**FLI1, Fli-1 proto-onco, ETS transcription factor in Gallus gallus**

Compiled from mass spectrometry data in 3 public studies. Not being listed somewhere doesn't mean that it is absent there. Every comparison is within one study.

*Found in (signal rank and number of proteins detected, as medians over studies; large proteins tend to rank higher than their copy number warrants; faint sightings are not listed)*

- bursa of Fabricius (Gallus gallus with Reticuloendotheliosis virus): #1400 of 5600 (1 study)
- DT40 cells: #2000 of 5100 (2 studies, 1900 to 2100)

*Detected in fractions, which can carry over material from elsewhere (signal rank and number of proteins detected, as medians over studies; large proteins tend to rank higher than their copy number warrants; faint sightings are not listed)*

- DT40 cells, chromatin: #610 of 4200 (1 study)